Cell adhesion molecule DSCAML1 (DSCAML1) in Homo sapiens [Q8TD84]

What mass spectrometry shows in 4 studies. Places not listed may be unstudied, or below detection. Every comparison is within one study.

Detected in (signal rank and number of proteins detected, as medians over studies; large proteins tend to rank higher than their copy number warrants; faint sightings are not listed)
prostate cancer cells	no. 2000 of 9600 (1 study)
T-REx-293 cells	no. 5500 of 8900 (1 study)
D283 Med cells	no. 6400 of 9600 (1 study)

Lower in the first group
differentiated vs undifferentiated, wild type [human SH-SY5Y neuroblastoma cells]: 2.4× (n=3)